Title: Bola2 (BolA-like protein 2) in Rattus norvegicus

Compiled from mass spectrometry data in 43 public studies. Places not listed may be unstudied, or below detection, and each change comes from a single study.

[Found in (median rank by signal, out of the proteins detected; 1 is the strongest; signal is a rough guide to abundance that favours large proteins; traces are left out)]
- PC12 cells | no. 580 of 3600 (1 study)
- cerebellar white matter | no. 800 of 4900 (1 study)
- cardiomyocytes | no. 780 of 3500 (2 studies, 700 to 860)
- medial prefrontal cortex | no. 900 of 4500 (1 study)
- cardiac fibroblasts | no. 870 of 2800 (1 study)
- cerebellum molecular layer | no. 1200 of 5100 (1 study)
- cortical neurons | no. 1200 of 4700 (1 study)
- INS-1E cells | no. 2000 of 10000 (1 study)
- hippocampus | no. 1400 of 4600 (8 studies, middle half 1100 to 1700)
- astrocytes | no. 1300 of 3700 (1 study)
- cerebral cortex | no. 1400 of 3900 (1 study)
- frontal cortex | no. 1800 of 5800 (2 studies, 1100 to 2400)
- RCS cells | no. 1400 of 3400 (1 study)
- nucleus accumbens | no. 1800 of 4600 (1 study)
- medial amygdala | no. 1800 of 4500 (1 study)
- neocortex | no. 1600 of 3300 (1 study)
- colon | no. 1200 of 1800 (1 study)
- INS-1 cells | no. 2000 of 5000 (1 study)
- right atrium | no. 2200 of 5700 (1 study)
- brain | no. 1800 of 3600 (2 studies, 1700 to 1800)
- heart primordium | no. 2500 of 7200 (1 study)
- primary hepatocytes | no. 1400 of 2200 (1 study)
- liver | no. 1800 of 3700 (5 studies, 1100 to 2000)
- bone marrow mesenchymal stromal cells | no. 2600 of 7300 (1 study)
- left atrium | no. 2300 of 5600 (1 study)
- right ventricle | no. 2300 of 5300 (1 study)
- thymus | no. 2000 of 3800 (1 study)
- primitive heart tube | no. 2800 of 7100 (1 study)
- left ventricle | no. 2500 of 5400 (1 study)
- heart left ventricle | no. 2000 of 3600 (2 studies)
- spermatocytes | no. 2400 of 4300 (1 study)
- heart | no. 2700 of 4400 (3 studies, 2700 to 4100)
- spermatids | no. 2700 of 4200 (1 study)
- Sertoli cells | no. 2800 of 4400 (1 study)
- cultured neuronal cells | no. 4400 of 6300 (1 study)

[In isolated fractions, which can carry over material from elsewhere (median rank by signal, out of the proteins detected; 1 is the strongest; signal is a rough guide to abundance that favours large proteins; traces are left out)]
- INS-1E cells, cytoplasm | no. 680 of 6800 (1 study)

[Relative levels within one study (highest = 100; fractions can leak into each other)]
- fractions of INS-1E cells: cytoplasm 100, whole 19, nucleus 1, membranes 1

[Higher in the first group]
- angiotumoroid (tumor cells plus microvascular fragments) vs tumor cell spheroid — angiotumoroids of primary rat breast tumor cells co-cultured with adipose-derived microvascular fragments in low-attachment culture vs spheroids of primary rat breast tumor cells grown in low-attachment culture — 1.7x (n=4)

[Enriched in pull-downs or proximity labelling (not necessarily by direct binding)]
- PDE3A2-mCherry pull-down vs mCherry alone — RFP-Trap pull-downs from neonatal rat ventricular myocytes — 2.4x (n=3)

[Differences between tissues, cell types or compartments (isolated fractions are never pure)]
- cytoplasm vs total lysate — Rattus norvegicus INS-1E cells — 3.7x higher (n=3)
- membrane fraction vs total lysate — Rattus norvegicus INS-1E cells — 28x lower (n=3)
- nucleus vs total lysate — Rattus norvegicus INS-1E cells — 16x lower (n=3)